Title: Npm1, Nucleophosmin in Rattus norvegicus

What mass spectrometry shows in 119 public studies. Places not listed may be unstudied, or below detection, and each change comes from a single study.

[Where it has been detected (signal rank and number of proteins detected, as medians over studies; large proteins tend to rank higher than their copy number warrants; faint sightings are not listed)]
* INS-1 832/13 cells | no. 23 of 3200 (1 study)
* RCS cells | no. 30 of 3400 (1 study)
* INS-1 cells | no. 41 of 5000 (1 study)
* cultured neuronal cells | no. 84 of 6300 (1 study)
* INS-1E cells | no. 100 of 6300 (2 studies, 64 to 140)
* bone marrow mesenchymal stromal cells | no. 180 of 7300 (1 study)
* R28 cells | no. 140 of 4200 (1 study)
* ovary | no. 120 of 2400 (1 study)
* C6 cells | no. 94 of 1100 (2 studies, 85 to 100)
* ependymal cells | no. 100 of 1100 (1 study)
* glomerulus | no. 240 of 6200 (1 study)
* spleen | no. 160 of 2600 (1 study)
* PC12 cells | no. 200 of 3600 (3 studies, 50 to 770)
* intestinal fluid | no. 73 of 480 (1 study)
* kidney tubules | no. 280 of 5900 (1 study)
* cortical neurons | no. 220 of 3300 (2 studies, 150 to 280)
* nucleus accumbens | no. 310 of 5900 (2 studies, 180 to 440)
* testis | no. 230 of 3000 (4 studies, 180 to 340)
* cardiomyocyte-neuron co-culture | no. 210 of 2500 (1 study)
* oligodendrocyte precursor cells | no. 280 of 3400 (1 study)
* medial prefrontal cortex | no. 330 of 4500 (1 study)
* visual cortex | no. 220 of 1900 (1 study)
* atrial cardiomyocytes | no. 340 of 4400 (1 study)
* cardiomyocytes | no. 310 of 3500 (4 studies, 130 to 410)
* periodontal ligament | no. 76 of 190 (1 study)
* astrocytes | no. 260 of 2200 (2 studies, 160 to 360)
* submandibular gland | no. 400 of 4700 (1 study)
* lateral septum | no. 360 of 3800 (1 study)
* cardiac fibroblasts | no. 320 of 2800 (1 study)
* Sertoli cells | no. 420 of 4400 (1 study)
* colon | no. 300 of 1800 (1 study)
* neurointermediate lobe of pituitary | no. 640 of 7400 (2 studies, 580 to 700)
* lung | no. 550 of 5100 (3 studies, 370 to 610)
* retina | no. 180 of 520 (2 studies, 120 to 240)
* heart ventricle | no. 390 of 2100 (1 study)
* liver microtissues | no. 260 of 880 (1 study)
* NR8383 cells | no. 540 of 3700 (2 studies, 260 to 810)
* prostate | no. 620 of 3900 (1 study)
* spermatids | no. 720 of 4200 (1 study)
* thymus | no. 690 of 3800 (1 study)
* bronchoalveolar lavage fluid | no. 260 of 470 (1 study)
* right atrium | no. 910 of 5700 (1 study)
* brain | no. 700 of 3200 (9 studies, middle half 610 to 1100)
* cerebellum molecular layer | no. 890 of 5100 (1 study)
* spermatocytes | no. 820 of 4300 (1 study)
* hippocampus | no. 840 of 4400 (9 studies, middle half 470 to 1000)
* kidney | no. 830 of 4000 (6 studies, 430 to 1200)
* spinal dorsal horn | no. 560 of 1700 (1 study)
* left atrium | no. 1000 of 5600 (1 study)
* heart | no. 820 of 3100 (12 studies, middle half 610 to 1500)
* left ventricle | no. 1100 of 5400 (1 study)
* liver | no. 860 of 3000 (14 studies, middle half 570 to 1100)
* cerebellar white matter | no. 1100 of 4900 (1 study)
* primary hepatocytes | no. 740 of 2200 (1 study)
* neocortex | no. 940 of 3300 (1 study)
* heart left ventricle | no. 950 of 3300 (4 studies, 580 to 1300)
* right ventricle | no. 960 of 3200 (2 studies, 550 to 1400)
* muscle | no. 660 of 1400 (1 study)
* medial amygdala | no. 1200 of 4500 (1 study)
* skeletal muscle | no. 980 of 2600 (2 studies, 950 to 1000)
* plantaris muscle | no. 700 of 1100 (1 study)
* spinal cord | no. 1700 of 5500 (4 studies, 470 to 2200)
* biotube graft | no. 890 of 1600 (1 study)
* NR8383 macrophages | no. 860 of 1300 (1 study)
* heart primordium | no. 2000 of 7200 (1 study)
* cerebral cortex | no. 1700 of 3900 (1 study)
* frontal cortex | no. 2300 of 5800 (2 studies, 2000 to 2500)
* trigeminal ganglion | no. 2400 of 4800 (1 study)
* primitive heart tube | no. 3400 of 7100 (1 study)

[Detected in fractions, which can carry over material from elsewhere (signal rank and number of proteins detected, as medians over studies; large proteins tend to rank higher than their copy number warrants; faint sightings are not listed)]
* INS-1E cells, membranes | no. 36 of 9300 (1 study)
* forebrain, nucleus | no. 30 of 850 (1 study)
* INS-1E cells, nucleus | no. 130 of 9300 (1 study)
* PC12 cells, culture medium | no. 100 of 1600 (2 studies, 52 to 160)
* spermatids, manchette | no. 180 of 1700 (1 study)
* cardiomyocytes, membranes and myofilaments | no. 180 of 1500 (1 study)
* cultured neuronal cells, culture medium | no. 260 of 2900 (1 study)
* C6 cells, culture medium | no. 140 of 630 (1 study)
* cultured neurons, membranes | no. 440 of 2300 (1 study)
* right ventricle, mitochondria | no. 500 of 2500 (1 study)
* outer renal cortex, depleted of abundant proteins | no. 380 of 1500 (1 study)
* juxtamedullary renal cortex, depleted of abundant proteins | no. 400 of 1500 (1 study)
* hippocampus, synaptoneurosomes | no. 730 of 3800 (1 study)
* INS-1E cells, cytoplasm | no. 1300 of 6800 (1 study)
* liver, microsomes | no. 1200 of 5400 (1 study)
* L6 myoblasts, membranes | no. 1800 of 6200 (1 study)

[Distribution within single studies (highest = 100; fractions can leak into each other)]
* spleen 100, testis 67, liver 25, lung 25, down to skeletal muscle 10
* testis 100, lung 33, kidney 31, skeletal muscle 18
* testis 100, kidney 38, liver 30, brain 28
* angiotumoroids 100, microvascular fragment spheroids 95, tumor cell spheroids 44
* fractions of INS-1E cells: membranes 100, nucleus 72, whole 38, cytoplasm 3

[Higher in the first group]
* angiotumoroid (tumor cells plus microvascular fragments) vs tumor cell spheroid [angiotumoroids of primary rat breast tumor cells co-cultured with adipose-derived microvascular fragments in low-attachment culture vs spheroids of primary rat breast tumor cells grown in low-attachment culture]: 2.2-fold (n=4)
* myocardial infarction vs sham operation, 15 days after operation [heart tissue of rats]: 1.7-fold (n=3)

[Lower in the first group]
* VAMP7 knockout vs wild type [secreted proteins in the culture medium of rat PC12 cells]: 3.3-fold (n=3)

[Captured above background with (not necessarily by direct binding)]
* AKAP2 immunoprecipitation vs control IgG [anti-AKAP2 immunoprecipitations from primary rat cardiac fibroblasts]: 2.5-fold (n=3)

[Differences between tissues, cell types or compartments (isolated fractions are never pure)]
* C6 glioma cells vs astrocytes [Rattus norvegicus]: 1.7-fold higher (n=11)
* cytoplasm vs total lysate [Rattus norvegicus INS-1E cells]: 12-fold lower (n=3)
* membrane fraction vs total lysate [Rattus norvegicus INS-1E cells]: 2.1-fold higher (n=3)
* nucleus vs total lysate [Rattus norvegicus INS-1E cells]: 1.8-fold higher (n=3)
* skeletal muscle vs liver, both fresh frozen [Rattus norvegicus]: 2-fold lower (n=4)
* testis vs liver, both fresh frozen [Rattus norvegicus]: 2.8-fold higher (n=4)
* testis vs kidney [Rattus norvegicus]: 3.2-fold higher (n=4)
* testis vs liver [Rattus norvegicus]: 3.1-fold higher (n=3)

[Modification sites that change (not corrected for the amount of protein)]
* S225 phosphorylation (P13084): hyperosmotic stress vs untreated [differentiated rat L6 myotubes]: 2.1-fold higher (n=3)
* S258 phosphorylation (P13084): hyperosmotic stress vs untreated [differentiated rat L6 myotubes]: 1.6-fold higher (n=3)